Bos taurus Elongation factor Tu, mitochondrial (TUFM) [P49410]

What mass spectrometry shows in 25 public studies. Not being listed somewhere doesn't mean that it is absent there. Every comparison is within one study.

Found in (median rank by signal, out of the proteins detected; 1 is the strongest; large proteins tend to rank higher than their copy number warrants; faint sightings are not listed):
- arcuate nucleus	no. 130 of 4300 (1 study)
- rumen epithelium	no. 110 of 3000 (1 study)
- blastocyst	no. 94 of 2200 (2 studies, 94 to 95)
- 4-6 cell embryo	no. 83 of 1600 (1 study)
- MDBK cells (Bos taurus with Caprine alphaherpesvirus 1)	no. 120 of 3100 (1 study)
- 8-12 cell embryo	no. 84 of 1600 (1 study)
- MDBK cells	no. 120 of 3100 (1 study)
- kidney	no. 170 of 5200 (1 study)
- embryo	no. 100 of 1700 (1 study)
- oocytes	no. 74 of 700 (2 studies, 72 to 77)
- cumulus cells	no. 210 of 2100 (1 study)
- anterior pituitary	no. 280 of 3800 (1 study)
- testis	no. 320 of 4400 (1 study)
- myoblasts	no. 340 of 4800 (1 study)
- endometrial epithelial cells	no. 220 of 1700 (1 study)
- corpus luteum	no. 230 of 1700 (1 study)
- granulosa cells	no. 400 of 4100 (1 study)
- cerebral cortex	no. 280 of 1200 (1 study)
- skeletal muscle	no. 280 of 940 (1 study)
- longissimus thoracis muscle	no. 290 of 600 (1 study)
- milk somatic cells	no. 470 of 1500 (1 study)
- rumen wall	no. 380 of 560 (1 study)
- sperm	no. 1200 of 2500 (1 study)

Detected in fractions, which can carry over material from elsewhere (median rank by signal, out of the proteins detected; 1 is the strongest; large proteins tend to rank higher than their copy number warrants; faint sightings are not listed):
- heart, mitochondria	no. 110 of 3500 (1 study)
- endometrium, decellularized extracellular matrix	no. 99 of 1900 (1 study)
- oviduct, decellularized extracellular matrix	no. 180 of 2500 (1 study)
- ovarian cortex, decellularized extracellular matrix	no. 170 of 1900 (1 study)
- ovarian medulla, decellularized extracellular matrix	no. 300 of 2200 (1 study)
- rod outer segments, membranes	no. 500 of 2900 (1 study)

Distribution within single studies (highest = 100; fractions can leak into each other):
- endometrium decellularized extracellular matrix 100, ovarian cortex decellularized extracellular matrix 60, oviduct decellularized extracellular matrix 57, ovarian medulla decellularized extracellular matrix 30

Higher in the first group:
- corpus luteum of German Fleckvieh dairy cows; estrous cycle day 8-12 vs day 5-7: 1.8x (n=8)

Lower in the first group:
- corpus luteum of German Fleckvieh dairy cows; pregnancy month >7 vs month 1-2: 2x (n=8)

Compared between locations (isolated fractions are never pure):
- Bos taurus decellularized extracellular matrix; ovarian cortex vs ovarian medulla: 2x higher (n=10)